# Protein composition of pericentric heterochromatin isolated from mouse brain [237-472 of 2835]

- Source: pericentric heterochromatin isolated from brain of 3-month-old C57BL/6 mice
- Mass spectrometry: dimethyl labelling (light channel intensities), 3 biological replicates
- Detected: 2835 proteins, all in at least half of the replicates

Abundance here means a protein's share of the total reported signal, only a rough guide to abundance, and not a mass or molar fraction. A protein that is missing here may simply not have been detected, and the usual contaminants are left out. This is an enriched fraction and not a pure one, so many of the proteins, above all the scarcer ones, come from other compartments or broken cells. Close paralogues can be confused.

Adenylyltransferase and sulfurtransferase MOCS3 (Mocs3): 0.07%, annotated in: cytoplasm and cytosol; Nuclear pore complex protein Nup214 (Nup214): 0.069%, annotated in: nucleus and nuclear pore complex; Small ribosomal subunit protein uS10 (Rps20): 0.069%, annotated in: cytoplasm; Inner nuclear membrane protein Man1 (Lemd3): 0.069%, annotated in: nucleus; Large ribosomal subunit protein eL33 (Rpl35a): 0.068%, annotated in: cytoplasm; Tubulin beta-2A chain (Tubb2a): 0.067%, annotated in: cytoplasm and cytoskeleton; SWI/SNF-related matrix-associated actin-dependent regulator of chromatin subfamily D member 1 (Smarcd1): 0.067%, annotated in: nucleus; Cleavage and polyadenylation specificity factor subunit 5 (Nudt21): 0.067%, annotated in: nucleus and cytoplasm; Glutamate dehydrogenase 1, mitochondrial (Glud1): 0.066%, annotated in: mitochondrion and endoplasmic reticulum; Bromodomain-containing protein 4 (Brd4): 0.066%, annotated in: nucleus and chromosome; Nucleolar transcription factor 1 (Ubtf): 0.065%, annotated in: nucleus and nucleolus; Poly(rC)-binding protein 1 (Pcbp1): 0.065%, annotated in: nucleus and cytoplasm; Small ribosomal subunit protein uS19 (Rps15): 0.065%, annotated in: cytoplasm; ATP-dependent RNA helicase DDX1 (Ddx1): 0.065%, annotated in: nucleus and cytoplasm; Activity-dependent neuroprotector homeobox protein (Adnp): 0.064%, annotated in: nucleus and chromosome; U2 snRNP-associated SURP motif-containing protein (U2surp): 0.064%, annotated in: nucleus; Small ribosomal subunit protein uS17 (Rps11): 0.064%, annotated in: cytoplasm and nucleus; Large ribosomal subunit protein eL20 (Rpl18a): 0.064%, annotated in: cytoplasm; Dolichyl-diphosphooligosaccharide--protein glycosyltransferase subunit 2 (Rpn2): 0.064%, annotated in: endoplasmic reticulum; Large ribosomal subunit protein P2 (Rplp2): 0.063%; Leucine-rich repeat-containing protein 59 (Lrrc59): 0.063%, annotated in: microsome membrane and endoplasmic reticulum.
Large ribosomal subunit protein eL27 (Rpl27): 0.063%, annotated in: cytoplasm and cytosol; Chromodomain helicase DNA binding protein 5 (Chd5): 0.063%; Large ribosomal subunit protein eL19 (Rpl19): 0.063%, annotated in: cytoplasm; Vesicle-associated membrane protein-associated protein A (Vapa): 0.062%, annotated in: endoplasmic reticulum and cell membrane; Heterogeneous nuclear ribonucleoprotein U-like protein 1 (Hnrnpul1): 0.062%, annotated in: nucleus; Transformation/transcription domain-associated protein (Trrap): 0.062%, annotated in: nucleus; Zinc finger protein 512 (Znf512): 0.062%, annotated in: nucleus; ATP synthase F(1) complex subunit alpha, mitochondrial (Atp5f1a): 0.062%, annotated in: mitochondrion and cell membrane; Nucleoporin Nup37 (Nup37): 0.062%, annotated in: chromosome and centromere; SUN domain-containing protein 1 (Sun1): 0.061%, annotated in: nucleus and cytoplasmic vesicle; U1 small nuclear ribonucleoprotein A (Snrpa): 0.061%, annotated in: nucleus; U4/U6.U5 tri-snRNP-associated protein 1 (Sart1): 0.061%, annotated in: nucleus; Calcium/calmodulin-dependent protein kinase type II subunit delta (Camk2d): 0.061%, annotated in: cell membrane and sarcolemma; Chromatin target of PRMT1 protein (Chtop): 0.06%, annotated in: nucleus and nucleolus; Serine/arginine-rich splicing factor 3 (Srsf3): 0.06%, annotated in: nucleus and cytoplasm; Heterogeneous nuclear ribonucleoprotein A/B (Hnrnpab): 0.059%, annotated in: nucleus and cytoplasm; Probable ATP-dependent RNA helicase DDX46 (Ddx46): 0.059%, annotated in: nucleus and cajal body; Small ribosomal subunit protein uS11 (Rps14): 0.059%, annotated in: cytoplasm and nucleus; Large ribosomal subunit protein eL30 (Rpl30): 0.058%, annotated in: cytoplasm; Large ribosomal subunit protein uL11 (Rpl12): 0.058%, annotated in: cytoplasm; Actin, aortic smooth muscle (Acta2/Actg2): 0.058%, annotated in: cytoplasm and cytoskeleton.
Lipase maturation factor 1 (Lmf1): 0.058%, found in 2 of 3, annotated in: endoplasmic reticulum; Symplekin (Sympk): 0.058%, annotated in: cytoplasm and cytoskeleton; Chromobox protein homolog 3 (Cbx3): 0.058%, annotated in: nucleus; Large ribosomal subunit protein eL14 (Rpl14): 0.058%, annotated in: cytoplasm; AP-2 complex subunit alpha-2 (Ap2a2): 0.057%, annotated in: cell membrane and membrane; Small ribosomal subunit protein eS6 (Rps6): 0.057%, annotated in: cytoplasm and nucleus; General transcription factor II-I (Gtf2i): 0.056%, annotated in: cytoplasm and nucleus; Spliceosome RNA helicase Ddx39b (Ddx39b): 0.056%, annotated in: nucleus and cytoplasm; Transmembrane protein 201 (Tmem201): 0.056%, annotated in: nucleus; DnaJ homolog subfamily A member 2 (Dnaja2): 0.056%, annotated in: membrane; SNW domain-containing protein 1 (Snw1): 0.056%, annotated in: nucleus; Pre-mRNA-splicing factor SPF27 (Bcas2): 0.056%, annotated in: nucleus and nucleolus; Large ribosomal subunit protein eL28 (Rpl28): 0.056%, annotated in: cytoplasm; Small ribosomal subunit protein uS15 (Rps13): 0.055%, annotated in: cytoplasm and nucleus; Small ribosomal subunit protein eS8 (Rps8): 0.055%, annotated in: cytoplasm and membrane; THO complex subunit 7 homolog (Thoc7): 0.055%, annotated in: cytoplasm and nucleus; SERPINE1 mRNA-binding protein 1 (Serbp1): 0.054%, annotated in: cytoplasm and nucleus; RNA-binding protein 25 (Rbm25): 0.054%, annotated in: nucleus and cytoplasm; Protein Red (Ik): 0.054%, annotated in: nucleus and nucleoplasm; U2 small nuclear ribonucleoprotein B'' (Snrpb2): 0.054%, annotated in: nucleus; Calcium homeostasis endoplasmic reticulum protein (Cherp): 0.054%, annotated in: cytoplasm and perinuclear region.
Non-selective voltage-gated ion channel VDAC1 (Vdac1): 0.053%, annotated in: mitochondrion and cell membrane; ADP/ATP translocase 1 (Slc25a4): 0.053%, annotated in: mitochondrion and membrane; Dolichyl-diphosphooligosaccharide--protein glycosyltransferase 48 kDa subunit (Ddost): 0.053%, annotated in: endoplasmic reticulum; SWI/SNF-related matrix-associated actin-dependent regulator of chromatin subfamily A member 2 (Smarca2): 0.052%, annotated in: nucleus; Poly(U)-binding-splicing factor PUF60 (Puf60): 0.052%, annotated in: nucleus; Cleavage and polyadenylation specificity factor subunit 2 (Cpsf2): 0.052%, annotated in: nucleus; Cold-inducible RNA-binding protein (Cirbp): 0.052%, annotated in: nucleus and nucleoplasm; Mitotic checkpoint protein BUB3 (Bub3): 0.052%, annotated in: nucleus and chromosome; Zinc finger, MYND-type containing 8 (Zmynd8): 0.052%; Pre-mRNA-processing factor 40 homolog A (Prpf40a): 0.052%, annotated in: nucleus; UDP-N-acetylglucosamine--peptide N-acetylglucosaminyltransferase 110 kDa subunit (Ogt): 0.051%, annotated in: cytoplasm and nucleus; Large ribosomal subunit protein eL32 (Rpl32): 0.051%, annotated in: cytoplasm; Microfibrillar-associated protein 1B (Mfap1b/Mfap1a): 0.051%, annotated in: nucleus; Large ribosomal subunit protein uL29 (Rpl35): 0.051%, annotated in: cytoplasm; Nucleoporin SEH1 (Seh1l): 0.051%, annotated in: chromosome and centromere; Pleiotropic regulator 1 (Plrg1): 0.051%, annotated in: nucleus; Histone H1.1 (H1-1): 0.051%, annotated in: nucleus and chromosome; Small ribosomal subunit protein uS12 (Rps23): 0.051%, annotated in: cytoplasm and cytosol; tRNA-dihydrouridine(20) synthase [NAD(P)+]-like (Dus2): 0.05%, annotated in: cytoplasm and endoplasmic reticulum; Histone-binding protein RBBP7 (Rbbp7): 0.05%, annotated in: nucleus; Myeloid leukemia factor 2 (Mlf2): 0.05%, annotated in: cytoplasm and nucleus.
Nuclear pore complex protein Nup85 (Nup85): 0.05%, annotated in: nucleus and nuclear pore complex; WD repeat-containing protein 82 (Wdr82): 0.05%, annotated in: nucleus and chromosome; Large ribosomal subunit protein uL22 (Rpl17): 0.05%, annotated in: cytoplasm; Nuclear pore complex protein Nup88 (Nup88): 0.049%, annotated in: nucleus and nuclear pore complex; Protein ELYS (Ahctf1): 0.048%, annotated in: chromosome and centromere; AT-rich interactive domain-containing protein 1A (Arid1a): 0.048%, annotated in: nucleus; Elongation factor 1-beta (Eef1b): 0.047%; Remodeling and spacing factor 1 (Rsf1): 0.047%; Large ribosomal subunit protein uL1 (Rpl10a): 0.047%, annotated in: cytoplasm; Large ribosomal subunit protein uL15 (Rpl27a): 0.047%, annotated in: cytoplasm; Double-stranded RNA-specific adenosine deaminase (Adar): 0.047%, annotated in: cytoplasm and nucleus; Polymerase delta-interacting protein 3 (Poldip3): 0.047%, annotated in: nucleus and cytoplasm; Cytoskeleton-associated protein 4 (Ckap4): 0.046%, annotated in: endoplasmic reticulum and cell membrane; BOS complex subunit NOMO1 (Nomo1): 0.046%, annotated in: endoplasmic reticulum; U4/U6 small nuclear ribonucleoprotein Prp3 (Prpf3): 0.046%, annotated in: nucleus; Splicing factor 3B subunit 5 (Sf3b5): 0.045%, annotated in: nucleus; NHP2-like protein 1 (Snu13): 0.045%, annotated in: nucleus and nucleolus; Nuclear pore complex protein Nup153 (Nup153): 0.045%, annotated in: nucleus and nuclear pore complex; Double-strand-break repair protein rad21 homolog (Rad21): 0.045%, annotated in: nucleus and chromosome; PH and SEC7 domain-containing protein 3 (Psd3): 0.044%, annotated in: cell membrane and cell projection; Cytochrome b-c1 complex subunit 1, mitochondrial (Uqcrc1): 0.044%, annotated in: mitochondrion.
Serine/threonine-protein phosphatase PP1-beta catalytic subunit (Ppp1cb): 0.044%, annotated in: cytoplasm and nucleus; Activated RNA polymerase II transcriptional coactivator p15 (Sub1): 0.044%, annotated in: nucleus; Splicing factor 45 (Rbm17): 0.044%, annotated in: nucleus; Transcriptional repressor p66-beta (Gatad2b): 0.043%, annotated in: nucleus and chromosome; Transcription elongation factor SPT6 (Supt6h): 0.043%, annotated in: nucleus; Splicing factor U2AF 35 kDa subunit (U2af1): 0.042%, annotated in: nucleus; Tubulin beta-3 chain (Tubb3): 0.042%, annotated in: cytoplasm and cytoskeleton; Nucleoporin Nup43 (Nup43): 0.042%, annotated in: chromosome and centromere; ATPase WRNIP1 (Wrnip1): 0.042%, annotated in: nucleus and cytoplasm; Protein mago nashi homolog (Magoh): 0.041%, annotated in: nucleus and cytoplasm; Splicing factor 3B subunit 4 (Sf3b4): 0.041%, annotated in: nucleus; RNA transcription, translation and transport factor protein (RTRAF): 0.041%, annotated in: nucleus and cytoplasm; Transcription and mRNA export factor ENY2 (Eny2): 0.041%, annotated in: nucleus and nucleoplasm; Serine/threonine-protein kinase PRP4 homolog (Prp4k): 0.04%, annotated in: nucleus and chromosome; Ubiquitin carboxyl-terminal hydrolase 39 (Usp39): 0.04%, annotated in: nucleus; Nucleoporin p58/p45 (Nup58): 0.04%, annotated in: nucleus and nuclear pore complex; rRNA 2'-O-methyltransferase fibrillarin (Fbl): 0.04%, annotated in: nucleus and nucleolus; NGFI-A-binding protein 2 (Nab2): 0.04%, annotated in: nucleus; Complement C1q subcomponent subunit B (C1qb): 0.039%, annotated in: secreted and cell surface; Splicing factor U2AF 65 kDa subunit (U2af2): 0.039%, annotated in: nucleus; Nucleolar protein 56 (Nop56): 0.039%, annotated in: nucleus and nucleolus.
Tenascin-R (Tnr): 0.039%, annotated in: secreted and extracellular space; Very-long-chain enoyl-CoA reductase (Tecr): 0.039%, annotated in: endoplasmic reticulum; SAP domain-containing ribonucleoprotein (Sarnp): 0.039%, annotated in: nucleus; Large ribosomal subunit protein eL24 (Rpl24): 0.039%, annotated in: cytoplasm; Large ribosomal subunit protein eL43 (Rpl37a): 0.038%, annotated in: cytoplasm; Poly [ADP-ribose] polymerase 1 (Parp1): 0.038%, annotated in: chromosome and nucleus; Small ribosomal subunit protein uS8 (Rps15a): 0.038%, annotated in: cytoplasm and nucleus; Small nuclear ribonucleoprotein E (Snrpe): 0.038%, annotated in: cytoplasm and cytosol; Microtubule-associated protein 1B (Map1b): 0.038%, annotated in: cytoplasm and cytoskeleton; High mobility group protein HMG-I/HMG-Y (Hmga1): 0.038%, annotated in: nucleus and chromosome; Neurofilament heavy polypeptide (Nefh): 0.037%, annotated in: cytoplasm and cytoskeleton; THO complex subunit 2 (Thoc2): 0.037%, annotated in: nucleus and cytoplasm; Small ribosomal subunit protein eS10 (Rps10): 0.037%, annotated in: cytoplasm and nucleus; Regulator of chromosome condensation (Rcc1): 0.037%, annotated in: nucleus and chromosome; Nucleolar protein 58 (Nop58): 0.037%, annotated in: nucleus and nucleolus; THO complex subunit 1 (Thoc1): 0.037%, annotated in: nucleus and nucleoplasm; Cleavage stimulation factor subunit 3 (Cstf3): 0.037%, annotated in: nucleus; Cleavage and polyadenylation specificity factor subunit 3 (Cpsf3): 0.037%, annotated in: nucleus; Transcription elongation factor SPT5 (Supt5h): 0.037%, annotated in: nucleus; Ribosomal protein S6 kinase alpha-5 (Rps6ka5): 0.037%, annotated in: nucleus; Polypyrimidine tract-binding protein 1 (Ptbp1): 0.037%, annotated in: nucleus.
RNA-binding protein 15 (Rbm15): 0.036%, annotated in: nucleus and nucleoplasm; Heterogeneous nuclear ribonucleoprotein H (Hnrnph1): 0.036%, annotated in: nucleus and nucleoplasm; Tuftelin-interacting protein 11 (Tfip11): 0.036%, annotated in: cytoplasm and nucleus; Very-long-chain (3R)-3-hydroxyacyl-CoA dehydratase 3 (Hacd3): 0.036%, annotated in: endoplasmic reticulum; High mobility group protein 20A (Hmg20a): 0.036%, annotated in: nucleus; Small ribosomal subunit protein eS28 (Rps28): 0.036%, annotated in: cytoplasm and cytosol; Acidic leucine-rich nuclear phosphoprotein 32 family member A (Anp32a): 0.035%, annotated in: nucleus and cytoplasm; KH domain-containing, RNA-binding, signal transduction-associated protein 2 (Khdrbs2): 0.035%, annotated in: nucleus; Cleavage and polyadenylation specificity factor subunit 1 (Cpsf1): 0.035%, annotated in: nucleus and nucleoplasm; BUB3-interacting and GLEBS motif-containing protein ZNF207 (Znf207): 0.035%, annotated in: nucleus and chromosome; DNA-directed RNA polymerase II subunit RPB2 (Polr2b): 0.035%, annotated in: nucleus; Small ribosomal subunit protein uS7 (Rps5): 0.035%, annotated in: cytoplasm and nucleus; WW domain-binding protein 11 (Wbp11): 0.035%, annotated in: nucleus and cytoplasm; Microtubule-associated protein 1A (Map1a): 0.034%, annotated in: cytoplasm and cytoskeleton; Heterogeneous nuclear ribonucleoprotein A3 (Gm6793): 0.034%; Glial fibrillary acidic protein (Gfap): 0.034%, annotated in: cytoplasm; Cell adhesion molecule 3 (Cadm3): 0.034%, annotated in: cell membrane and cell junction; RNA-binding protein Nova-2 (Nova2): 0.033%, annotated in: nucleus; Cleavage stimulation factor subunit 1 (Cstf1): 0.033%, annotated in: nucleus; Superkiller complex protein 8 (Skic8): 0.033%, annotated in: nucleus and cytoplasm; PHD finger-like domain-containing protein 5A (Phf5a): 0.033%, annotated in: nucleus.
Host cell factor 1 (Hcfc1): 0.033%, annotated in: nucleus and cytoplasm; Nucleoporin NUP188 (Nup188): 0.033%, annotated in: nucleus and nuclear pore complex; Metastasis-associated protein MTA2 (Mta2): 0.032%, annotated in: nucleus; Mitotic spindle assembly checkpoint protein MAD1 (Mad1l1): 0.032%, annotated in: nucleus and chromosome; Small ribosomal subunit protein eS24 (Rps24): 0.032%, annotated in: cytoplasm and nucleus; Regulation of nuclear pre-mRNA domain-containing protein 1A (Rprd1a): 0.032%, annotated in: nucleus; Nuclear envelope pore membrane protein POM 121 (Pom121): 0.032%, annotated in: nucleus and nuclear pore complex; Histone deacetylase complex subunit SAP18 (Sap18): 0.032%, annotated in: nucleus and cytoplasm; Cyclin-dependent kinase 11B (Cdk11b): 0.032%; Cleavage and polyadenylation specificity factor subunit 7 (Cpsf7): 0.032%, annotated in: nucleus and cytoplasm; Beta-soluble NSF attachment protein (Napb): 0.031%, annotated in: membrane; Ubiquitin carboxyl-terminal hydrolase 5 (Usp5): 0.031%, annotated in: cytoplasm and stress granule; Elongation factor 1-alpha 1 (Eef1a1): 0.031%, annotated in: cytoplasm and nucleus; DnaJ homolog subfamily A member 1 (Dnaja1): 0.031%, annotated in: membrane and cytoplasm; RNA-binding protein 26 (Rbm26): 0.031%; PHD finger protein 14 (Phf14): 0.031%, annotated in: nucleus and chromosome; Chromosome alignment-maintaining phosphoprotein 1 (Champ1): 0.031%, annotated in: nucleus and chromosome; ATP-dependent RNA helicase DDX50 (Ddx50): 0.031%, annotated in: nucleus and nucleolus; UAP56-interacting factor (Fyttd1): 0.031%, annotated in: nucleus and nucleoplasm; Nuclear factor 1 (Nfix): 0.03%; RNA binding protein fox-1 homolog 3 (Rbfox3): 0.03%, annotated in: nucleus and cytoplasm.
PAT complex subunit CCDC47 (Ccdc47): 0.03%, annotated in: endoplasmic reticulum and rough endoplasmic reticulum membrane; RNA-binding protein 8A (Rbm8a): 0.03%, annotated in: nucleus and cytoplasm; Sphingomyelin phosphodiesterase 4 (Smpd4): 0.03%, annotated in: endoplasmic reticulum and Golgi; RNA polymerase II-associated factor 1 homolog (Paf1): 0.03%, annotated in: nucleus; Cell cycle and apoptosis regulator protein 2 (Ccar2): 0.03%, annotated in: nucleus and cytoplasm; Cohesin subunit SA-2 (Stag2): 0.03%, annotated in: nucleus and chromosome; Heterogeneous nuclear ribonucleoprotein H3 (Hnrnph3): 0.03%; DNA-directed RNA polymerases I, II, and III subunit RPABC1 (Polr2e): 0.029%, annotated in: nucleus and nucleolus; WD repeat-containing protein 18 (Wdr18): 0.029%, annotated in: nucleus and nucleolus; Transcription factor 20 (Tcf20): 0.029%, annotated in: nucleus; Vimentin (Vim): 0.029%, annotated in: cytoplasm and cytoskeleton; YTH domain-containing protein 1 (Ythdc1): 0.029%, annotated in: nucleus; Casein kinase II subunit alpha (Csnk2a1): 0.029%, annotated in: nucleus; BCL11 transcription factor A (Bcl11a): 0.029%, annotated in: cytoplasm and nucleus; Cytochrome c oxidase subunit 5B, mitochondrial (Cox5b): 0.029%, annotated in: mitochondrion; Dynein, axonemal, heavy chain 6 (Dnah6): 0.029%; Scaffold attachment factor B2 (Safb2): 0.029%, annotated in: cytoplasm and nucleus; Integrator complex subunit 3 (Ints3): 0.029%, annotated in: nucleus and cytoplasm; Protein LYRIC (Mtdh): 0.028%, annotated in: endoplasmic reticulum and nucleus; Myosin light polypeptide 6 (Myl6): 0.028%; U1 small nuclear ribonucleoprotein C (Snrpc): 0.028%, annotated in: nucleus.
THO complex subunit 6 homolog (Thoc6): 0.028%, annotated in: nucleus; RNA-binding protein 4 (Rbm4): 0.028%, annotated in: nucleus and nucleolus; TP53-binding protein 1 (Tp53bp1): 0.028%, annotated in: nucleus and chromosome; Peptidyl-prolyl cis-trans isomerase H (Ppih): 0.028%, annotated in: nucleus and cytoplasm; Protein SET (Set): 0.028%, annotated in: cytoplasm and cytosol; Pre-mRNA 3'-end-processing factor FIP1 (Fip1l1): 0.027%, annotated in: nucleus; Large ribosomal subunit protein eL34 (Rpl34): 0.027%, annotated in: cytoplasm and cytosol; Spectrin beta chain, non-erythrocytic 1 (Sptbn1): 0.027%, annotated in: cytoplasm and cytoskeleton; Afadin (Afdn): 0.027%, annotated in: cell junction and adherens junction; Coatomer subunit gamma-1 (Copg1): 0.027%, annotated in: cytoplasm and cytosol; Double-stranded RNA-specific editase 1 (Adarb1): 0.027%, annotated in: nucleus and nucleolus; Serine/arginine-rich splicing factor 10 (Srsf10): 0.027%, annotated in: nucleus; RNA-binding protein FXR2 (Fxr2): 0.027%, annotated in: cytoplasm and cytoplasmic ribonucleoprotein granule; Large ribosomal subunit protein eL36 (Rpl36): 0.027%, annotated in: cytoplasm and cytosol; Cytoplasmic dynein 1 heavy chain 1 (Dync1h1): 0.026%, annotated in: cytoplasm and cytoskeleton; Large ribosomal subunit protein eL29 (Rpl29): 0.026%, annotated in: cytoplasm; SWI/SNF-related matrix-associated actin-dependent regulator of chromatin subfamily B member 1 (Smarcb1): 0.026%, annotated in: nucleus; 17S U2 SnRNP complex component HTATSF1 (Htatsf1): 0.026%, annotated in: nucleus and chromosome; Large ribosomal subunit protein eL42 (Rpl36a): 0.026%, annotated in: cytoplasm; Bromodomain-containing protein 3 (Brd3): 0.025%, annotated in: nucleus and chromosome; WD repeat-containing protein 5 (Wdr5): 0.025%, annotated in: nucleus.
AP-2 complex subunit mu (Ap2m1): 0.025%, annotated in: cell membrane and membrane; A-kinase anchor protein 8 (Akap8): 0.025%, annotated in: nucleus and nucleolus; B-cell CLL/lymphoma 7 protein family member A (Bcl7a): 0.025%; BAR/IMD domain-containing adapter protein 2 (Baiap2): 0.025%, annotated in: cytoplasm and membrane; Synapsin-1 (Syn1): 0.025%, annotated in: synapse and Golgi.